Protein copy numbers in human iPSC-derived midbrain dopaminergic neurons from healthy donors (rows 1–276 of 7197)

Induced pluripotent stem cells from healthy donors were patterned toward a midbrain floor-plate fate with small molecules and then matured into midbrain dopaminergic neurons. The neurons were harvested at day 55 of differentiation, and whole-cell lysates were analysed by data-independent acquisition mass spectrometry. Copy numbers per cell were estimated with the proteomic ruler, which uses the histone signal as an internal reference. These cultures served as controls in a study of Parkinson's disease caused by SNCA mutations.

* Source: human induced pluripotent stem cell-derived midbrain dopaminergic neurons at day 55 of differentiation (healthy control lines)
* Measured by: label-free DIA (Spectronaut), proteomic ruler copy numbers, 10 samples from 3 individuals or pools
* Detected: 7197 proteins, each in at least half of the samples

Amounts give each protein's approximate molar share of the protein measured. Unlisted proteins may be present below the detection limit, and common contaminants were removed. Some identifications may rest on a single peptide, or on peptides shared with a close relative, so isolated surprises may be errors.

1. H2BC11/H2BC21 – Histone H2B type 1-J; 110000 ppm
2. H4C1 – Histone H4; 83000 ppm
3. H2AC11/H2AC12/H2AC14 – Histone H2A type 1; 67000 ppm
4. H3C15 – Histone H3.2; 46000 ppm
5. ACTB – Actin, cytoplasmic 1; 24000 ppm
6. MIF – Macrophage migration inhibitory factor; 13000 ppm
7. TUBB4B – Tubulin beta-4B chain; 12000 ppm
8. H2BC18 – Histone H2B type 2-F; 12000 ppm
9. TUBA1A – Tubulin alpha-1A chain; 10000 ppm
10. H1-5 – Histone H1.5; 9400 ppm
11. RPS27A – Ubiquitin-ribosomal protein eS31 fusion protein; 8700 ppm
12. H1-2 – Histone H1.2; 7800 ppm
13. UCHL1 – Ubiquitin carboxyl-terminal hydrolase isozyme L1; 7400 ppm
14. SUMO3 – Small ubiquitin-related modifier 3; 5600 ppm
15. TUBB2B – Tubulin beta-2B chain; 5500 ppm
16. TUBB6 – Tubulin beta-6 chain; 5100 ppm
17. GAPDH – Glyceraldehyde-3-phosphate dehydrogenase; 4500 ppm
18. TPI1 – Triosephosphate isomerase; 4100 ppm
19. EEF1A1 – Elongation factor 1-alpha 1; 4000 ppm
20. PRDX2 – Peroxiredoxin-2; 3900 ppm
21. PPIA – Peptidyl-prolyl cis-trans isomerase A; 3700 ppm
22. HSPE1 – 10 kDa heat shock protein, mitochondrial; 3600 ppm
23. PRDX1 – Peroxiredoxin-1; 3500 ppm
24. PEBP1 – Phosphatidylethanolamine-binding protein 1; 3400 ppm
25. H2AZ1/H2AZ2 – Histone H2A.Z; 3300 ppm
26. CFL1 – Cofilin-1; 3200 ppm
27. MAP1LC3B2/MAP1LC3B – Microtubule-associated protein 1 light chain 3 beta 2; 3200 ppm
28. CKB – Creatine kinase B-type; 3200 ppm
29. YWHAZ – 14-3-3 protein zeta/delta; 3100 ppm
30. GSTP1 – Glutathione S-transferase P; 3000 ppm
31. PKM – Pyruvate kinase PKM; 2700 ppm
32. HNRNPC – Heterogeneous nuclear ribonucleoproteins C1/C2; 2700 ppm
33. VIM – Vimentin; 2700 ppm
34. FAU – Ubiquitin-like FUBI-ribosomal protein eS30 fusion protein; 2600 ppm
35. LDHA – L-lactate dehydrogenase A chain; 2500 ppm
36. CFL2 – Cofilin-2; 2400 ppm
37. MARCKS – Myristoylated alanine-rich C-kinase substrate; 2400 ppm
38. LDHB – L-lactate dehydrogenase B chain; 2200 ppm
39. YWHAQ – 14-3-3 protein theta; 2100 ppm
40. DPYSL2 – Dihydropyrimidinase-related protein 2; 2100 ppm
41. BASP1 – Brain acid soluble protein 1; 2000 ppm
42. RPS25 – Small ribosomal subunit protein eS25; 2000 ppm
43. MACROH2A1 – Core histone macro-H2A.1; 2000 ppm
44. TXN – Thioredoxin; 2000 ppm
45. YWHAB – 14-3-3 protein beta/alpha; 1900 ppm
46. HSP90AB1 – Heat shock protein HSP 90-beta; 1900 ppm
47. RAN – GTP-binding nuclear protein Ran; 1900 ppm
48. DPYSL3 – Dihydropyrimidinase-related protein 3; 1900 ppm
49. RAB6A – Ras-related protein Rab-6A; 1900 ppm
50. CALM1/CALM2/CALM3 – Calmodulin-1; 1800 ppm
51. TUBB – Tubulin beta chain; 1800 ppm
52. PGK1 – Phosphoglycerate kinase 1; 1800 ppm
53. SRSF3 – Serine/arginine-rich splicing factor 3; 1800 ppm
54. KAZN – Kazrin; 1800 ppm
55. INS – Insulin; 1700 ppm
56. FABP5 – Fatty acid-binding protein 5; 1700 ppm
57. TBCA – Tubulin-specific chaperone A; 1700 ppm
58. RPL36 – Large ribosomal subunit protein eL36; 1700 ppm
59. RAC1 – Ras-related C3 botulinum toxin substrate 1; 1700 ppm
60. PRDX5 – Peroxiredoxin-5, mitochondrial; 1600 ppm
61. YWHAG – 14-3-3 protein gamma; 1600 ppm
62. ENO1 – Alpha-enolase; 1600 ppm
63. DYNLL2 – Dynein light chain 2, cytoplasmic; 1600 ppm
64. PTMA – Prothymosin alpha; 1600 ppm
65. PFN1 – Profilin-1; 1600 ppm
66. HNRNPA2B1 – Heterogeneous nuclear ribonucleoproteins A2/B1; 1500 ppm
67. ENO2 – Gamma-enolase; 1500 ppm
68. VDAC2 – Non-selective voltage-gated ion channel VDAC2; 1500 ppm
69. ARL6IP1 – ADP-ribosylation factor-like protein 6-interacting protein 1; 1500 ppm
70. PTGES3 – Prostaglandin E synthase 3; 1500 ppm
71. HNRNPK – Heterogeneous nuclear ribonucleoprotein K; 1500 ppm
72. HINT1 – Adenosine 5'-monophosphoramidase HINT1; 1500 ppm
73. NME2 – Nucleoside diphosphate kinase B; 1500 ppm
74. HNRNPD – Heterogeneous nuclear ribonucleoprotein D0; 1500 ppm
75. UBE2N – Ubiquitin-conjugating enzyme E2 N; 1500 ppm
76. FSCN1 – Fascin; 1400 ppm
77. SRP9 – Signal recognition particle 9 kDa protein; 1400 ppm
78. RAB11B – Ras-related protein Rab-11B; 1400 ppm
79. ATP5F1A – ATP synthase F(1) complex subunit alpha, mitochondrial; 1400 ppm
80. HSPA6 – Heat shock 70 kDa protein 6; 1300 ppm
81. H2AC21 – Histone H2A type 2-B; 1300 ppm
82. TMSB4X – Thymosin beta-4; 1300 ppm
83. H1-10 – Histone H1.10; 1300 ppm
84. CRMP1 – Dihydropyrimidinase-related protein 1; 1300 ppm
85. GNB2 – Guanine nucleotide-binding protein G(I)/G(S)/G(T) subunit beta-2; 1300 ppm
86. RPL22 – Large ribosomal subunit protein eL22; 1200 ppm
87. DDAH2 – Putative hydrolase DDAH2; 1200 ppm
88. ALDOA – Fructose-bisphosphate aldolase A; 1200 ppm
89. RHOA – Transforming protein RhoA; 1200 ppm
90. HSP90AA1 – Heat shock protein HSP 90-alpha; 1200 ppm
91. RPL27A – Large ribosomal subunit protein uL15; 1200 ppm
92. PRDX6 – Peroxiredoxin-6; 1200 ppm
93. HNRNPH3 – Heterogeneous nuclear ribonucleoprotein H3; 1200 ppm
94. RPS12 – Small ribosomal subunit protein eS12; 1200 ppm
95. PAFAH1B3 – Platelet-activating factor acetylhydrolase IB subunit alpha1; 1200 ppm
96. CRABP1 – Cellular retinoic acid-binding protein 1; 1200 ppm
97. RPS15A – Small ribosomal subunit protein uS8; 1100 ppm
98. SLC25A5 – ADP/ATP translocase 2; 1100 ppm
99. PARK7 – Parkinson disease protein 7; 1100 ppm
100. SOD1 – Superoxide dismutase [Cu-Zn]; 1100 ppm
101. RPS9 – Small ribosomal subunit protein uS4; 1100 ppm
102. PGRMC1 – Membrane-associated progesterone receptor component 1; 1100 ppm
103. ARF4 – ADP-ribosylation factor 4; 1100 ppm
104. MARCKSL1 – MARCKS-related protein; 1100 ppm
105. PTMS – Parathymosin; 1100 ppm
106. GLO1 – Lactoylglutathione lyase; 1100 ppm
107. RPL35 – Large ribosomal subunit protein uL29; 1100 ppm
108. AKR1B1 – Aldo-keto reductase family 1 member B1; 1000 ppm
109. ATP5MG – ATP synthase F(0) complex subunit g, mitochondrial; 1000 ppm
110. HNRNPA1 – Heterogeneous nuclear ribonucleoprotein A1; 1000 ppm
111. RPS16 – Small ribosomal subunit protein uS9; 1000 ppm
112. ATP5F1B – ATP synthase F(1) complex subunit beta, mitochondrial; 1000 ppm
113. RPL26 – Large ribosomal subunit protein uL24; 1000 ppm
114. RPS21 – Small ribosomal subunit protein eS21; 1000 ppm
115. GDI2 – Rab GDP dissociation inhibitor beta; 1000 ppm
116. COTL1 – Coactosin-like protein; 1000 ppm
117. RPL38 – Large ribosomal subunit protein eL38; 1000 ppm
118. CLIC1 – Chloride intracellular channel protein 1; 1000 ppm
119. MDH2 – Malate dehydrogenase, mitochondrial; 1000 ppm
120. GNAI2 – Guanine nucleotide-binding protein G(i) subunit alpha-2; 1000 ppm
121. VDAC1 – Non-selective voltage-gated ion channel VDAC1; 1000 ppm
122. RPLP2 – Large ribosomal subunit protein P2; 1000 ppm
123. MDH1 – Malate dehydrogenase, cytoplasmic; 990 ppm
124. PDIA3 – Protein disulfide-isomerase A3; 980 ppm
125. RPS26 – Small ribosomal subunit protein eS26; 970 ppm
126. ACP1 – Low molecular weight phosphotyrosine protein phosphatase; 950 ppm
127. RPS13 – Small ribosomal subunit protein uS15; 940 ppm
128. RPS20 – Small ribosomal subunit protein uS10; 940 ppm
129. ATP5ME – ATP synthase F(0) complex subunit e, mitochondrial; 940 ppm
130. RPL27 – Large ribosomal subunit protein eL27; 930 ppm
131. SH3BGRL – Adapter SH3BGRL; 930 ppm
132. TMSB15A/TMSB15B – Thymosin beta-15A; 920 ppm
133. ARPC4 – Actin-related protein 2/3 complex subunit 4; 900 ppm
134. ARF3/ARF1 – ADP-ribosylation factor 3; 890 ppm
135. CSTB – Cystatin-B; 890 ppm
136. RPS18 – Small ribosomal subunit protein uS13; 890 ppm
137. FABP7 – Fatty acid-binding protein, brain; 890 ppm
138. ANXA5 – Annexin A5; 890 ppm
139. NPM1 – Nucleophosmin; 890 ppm
140. RPL23 – Large ribosomal subunit protein uL14; 880 ppm
141. RPL11 – Large ribosomal subunit protein uL5; 880 ppm
142. EIF4A1 – Eukaryotic initiation factor 4A-I; 870 ppm
143. VAT1 – Synaptic vesicle membrane protein VAT-1 homolog; 870 ppm
144. YWHAE – 14-3-3 protein epsilon; 870 ppm
145. HNRNPA3 – Heterogeneous nuclear ribonucleoprotein A3; 860 ppm
146. HMGB1 – High mobility group protein B1; 860 ppm
147. GNB1 – Guanine nucleotide-binding protein G(I)/G(S)/G(T) subunit beta-1; 860 ppm
148. SNRPD3 – Small nuclear ribonucleoprotein Sm D3; 850 ppm
149. STMN2 – Stathmin-2; 850 ppm
150. INA – Alpha-internexin; 850 ppm
151. SLC25A3 – Solute carrier family 25 member 3; 840 ppm
152. ATP5PO – ATP synthase peripheral stalk subunit OSCP, mitochondrial; 840 ppm
153. HMGB3 – High mobility group protein B3; 830 ppm
154. RPS4X – Small ribosomal subunit protein eS4, X isoform; 820 ppm
155. YWHAH – 14-3-3 protein eta; 810 ppm
156. AK1 – Adenylate kinase isoenzyme 1; 810 ppm
157. RPL34 – Large ribosomal subunit protein eL34; 800 ppm
158. RAB7A – Ras-related protein Rab-7a; 800 ppm
159. RPL13 – Large ribosomal subunit protein eL13; 790 ppm
160. SNRPD2 – Small nuclear ribonucleoprotein Sm D2; 780 ppm
161. RPL35A – Large ribosomal subunit protein eL33; 780 ppm
162. SUB1 – Activated RNA polymerase II transcriptional coactivator p15; 780 ppm
163. COX6C – Cytochrome c oxidase subunit 6C; 770 ppm
164. RPL18 – Large ribosomal subunit protein eL18; 770 ppm
165. NUTF2 – Nuclear transport factor 2; 760 ppm
166. PSMA1 – Proteasome subunit alpha type-1; 760 ppm
167. RACK1 – Small ribosomal subunit protein RACK1; 760 ppm
168. PGAM1 – Phosphoglycerate mutase 1; 750 ppm
169. RPL12 – Large ribosomal subunit protein uL11; 750 ppm
170. SRI – Sorcin; 740 ppm
171. UBE2V1 – Ubiquitin-conjugating enzyme E2 variant 1; 740 ppm
172. HSPA8 – Heat shock cognate 71 kDa protein; 730 ppm
173. IDH1 – Isocitrate dehydrogenase [NADP] cytoplasmic; 730 ppm
174. CALR – Calreticulin; 730 ppm
175. RPL6 – Large ribosomal subunit protein eL6; 720 ppm
176. UBE2D3 – Ubiquitin-conjugating enzyme E2 D3; 720 ppm
177. IDH2 – Isocitrate dehydrogenase [NADP], mitochondrial; 710 ppm
178. PHB1 – Prohibitin 1; 710 ppm
179. PGD – 6-phosphogluconate dehydrogenase, decarboxylating; 710 ppm
180. HSPD1 – 60 kDa heat shock protein, mitochondrial; 710 ppm
181. RAB1A – Ras-related protein Rab-1A; 700 ppm
182. GDI1 – Rab GDP dissociation inhibitor alpha; 700 ppm
183. ARL3 – ADP-ribosylation factor-like protein 3; 700 ppm
184. POMGNT1 – Protein O-linked-mannose beta-1,2-N-acetylglucosaminyltransferase 1; 700 ppm
185. FABP3 – Fatty acid-binding protein, heart; 690 ppm
186. CYCS – Cytochrome c; 690 ppm
187. DCX – Neuronal migration protein doublecortin; 680 ppm
188. DPYSL5 – Dihydropyrimidinase-related protein 5; 680 ppm
189. H1-0 – Histone H1.0; 670 ppm
190. RPL15 – Large ribosomal subunit protein eL15; 670 ppm
191. TUBB2A – Tubulin beta-2A chain; 660 ppm
192. DSTN – Destrin; 660 ppm
193. RAP1B – Ras-related protein Rap-1b; 660 ppm
194. RPS8 – Small ribosomal subunit protein eS8; 660 ppm
195. HNRNPU – Heterogeneous nuclear ribonucleoprotein U; 660 ppm
196. RPS2 – Small ribosomal subunit protein uS5; 660 ppm
197. ESD – S-formylglutathione hydrolase; 660 ppm
198. RPL39/RPL39P5 – Large ribosomal subunit protein eL39; 660 ppm
199. TXNDC17 – Thioredoxin domain-containing protein 17; 650 ppm
200. HSP90B1 – Endoplasmin; 650 ppm
201. SRSF1 – Serine/arginine-rich splicing factor 1; 650 ppm
202. JPT1 – Jupiter microtubule associated homolog 1; 650 ppm
203. RBP1 – Retinol-binding protein 1; 650 ppm
204. RPL14 – Large ribosomal subunit protein eL14; 650 ppm
205. HMGB2 – High mobility group protein B2; 650 ppm
206. HMGA1 – High mobility group protein HMG-I/HMG-Y; 640 ppm
207. RPS6 – Small ribosomal subunit protein eS6; 640 ppm
208. MACROH2A2 – Core histone macro-H2A.2; 630 ppm
209. RPL17 – Large ribosomal subunit protein uL22; 630 ppm
210. SRSF2 – Serine/arginine-rich splicing factor 2; 620 ppm
211. ANP32A – Acidic leucine-rich nuclear phosphoprotein 32 family member A; 610 ppm
212. PPIB – Peptidyl-prolyl cis-trans isomerase B; 610 ppm
213. RPS19 – Small ribosomal subunit protein eS19; 610 ppm
214. ILF2 – Interleukin enhancer-binding factor 2; 610 ppm
215. ANXA2 – Annexin A2; 600 ppm
216. SH3BGRL3 – SH3 domain-binding glutamic acid-rich-like protein 3; 600 ppm
217. MYL6 – Myosin light polypeptide 6; 600 ppm
218. RAB2B – Ras-related protein Rab-2B; 600 ppm
219. NIPSNAP1 – Protein NipSnap homolog 1; 590 ppm
220. CRABP2 – Cellular retinoic acid-binding protein 2; 590 ppm
221. TAGLN3 – Transgelin-3; 590 ppm
222. UBE2V2 – Ubiquitin-conjugating enzyme E2 variant 2; 580 ppm
223. RPS14 – Small ribosomal subunit protein uS11; 580 ppm
224. RPS28 – Small ribosomal subunit protein eS28; 580 ppm
225. RPL13A – Large ribosomal subunit protein uL13; 580 ppm
226. CS – Citrate synthase, mitochondrial; 580 ppm
227. RPL10A – Large ribosomal subunit protein uL1; 570 ppm
228. EEF2 – Elongation factor 2; 560 ppm
229. PRAF2 – PRA1 family protein 2; 560 ppm
230. NEDD8 – Ubiquitin-like protein NEDD8; 560 ppm
231. RPL24 – Large ribosomal subunit protein eL24; 550 ppm
232. ATP5F1C – ATP synthase F(1) complex subunit gamma, mitochondrial; 550 ppm
233. CRIP2 – Cysteine-rich protein 2; 550 ppm
234. TBCB – Tubulin-folding cofactor B; 540 ppm
235. RPS3 – Small ribosomal subunit protein uS3; 540 ppm
236. TUBA1C – Tubulin alpha-1C chain; 530 ppm
237. TAGLN2 – Transgelin-2; 530 ppm
238. PHB2 – Prohibitin-2; 530 ppm
239. ADH5 – Alcohol dehydrogenase class-3; 530 ppm
240. LSM3 – U6 snRNA-associated Sm-like protein LSm3; 530 ppm
241. RPL8 – Large ribosomal subunit protein uL2; 520 ppm
242. RAB5B – Ras-related protein Rab-5B; 520 ppm
243. BANF1 – Barrier-to-autointegration factor; 520 ppm
244. RPSA – Small ribosomal subunit protein uS2; 510 ppm
245. SARNP – SAP domain-containing ribonucleoprotein; 510 ppm
246. RPS3A – Small ribosomal subunit protein eS1; 510 ppm
247. ELOB – Elongin-B; 500 ppm
248. DDX39A – ATP-dependent RNA helicase DDX39A; 500 ppm
249. ACYP1 – Acylphosphatase-1; 500 ppm
250. PSMA4 – Proteasome subunit alpha type-4; 500 ppm
251. MYL12B/MYL12A – Myosin regulatory light chain 12B; 500 ppm
252. RPS29 – Small ribosomal subunit protein uS14; 490 ppm
253. ATP5IF1 – ATPase inhibitor, mitochondrial; 490 ppm
254. GNAO1 – Guanine nucleotide-binding protein G(o) subunit alpha; 490 ppm
255. GNAS – Guanine nucleotide-binding protein G(s) subunit alpha isoforms short; 490 ppm
256. PSMA6 – Proteasome subunit alpha type-6; 480 ppm
257. SNU13 – NHP2-like protein 1; 480 ppm
258. LMNB1 – Lamin-B1; 480 ppm
259. PSMB1 – Proteasome subunit beta type-1; 480 ppm
260. ACAT2 – Acetyl-CoA acetyltransferase, cytosolic; 480 ppm
261. PSMB6 – Proteasome subunit beta type-6; 480 ppm
262. TMEM35A – Novel acetylcholine receptor chaperone; 480 ppm
263. SET – Protein SET; 470 ppm
264. COX5B – Cytochrome c oxidase subunit 5B, mitochondrial; 470 ppm
265. ARPC3 – Actin-related protein 2/3 complex subunit 3; 470 ppm
266. ACTR1B – Beta-centractin; 470 ppm
267. PSMA7 – Proteasome subunit alpha type-7; 470 ppm
268. GSTO1 – Glutathione S-transferase omega-1; 460 ppm
269. DYNLL1 – Dynein light chain 1, cytoplasmic; 460 ppm
270. RPL7A – Large ribosomal subunit protein eL8; 460 ppm
271. ERP29 – Endoplasmic reticulum resident protein 29; 460 ppm
272. TCP1 – T-complex protein 1 subunit alpha; 460 ppm
273. AHCY – Adenosylhomocysteinase; 460 ppm
274. SNRPB – Small nuclear ribonucleoprotein-associated proteins B and B'; 460 ppm
275. EEF1B2 – Elongation factor 1-beta; 460 ppm
276. ATP5MF – ATP synthase F(0) complex subunit f, mitochondrial; 460 ppm

Besides core histones, actin and tubulins, the top of the list carries proteins typical of young neurons, such as UCHL1, the neuronal tubulin TUBB2B, BASP1, MARCKS, DPYSL2 and brain creatine kinase CKB, along with glycolytic enzymes and peroxiredoxins. Vimentin and SOX3 are also detected, which fits a culture that still holds some neural precursors alongside mature neurons. Not every cell in these cultures is dopaminergic, so the profile reflects a mixed neuronal population rather than pure dopaminergic neurons. Values are each protein's share of the total estimated copy number, not absolute copies per cell. The 10 replicates come from only three donor lines, repeated across differentiation rounds.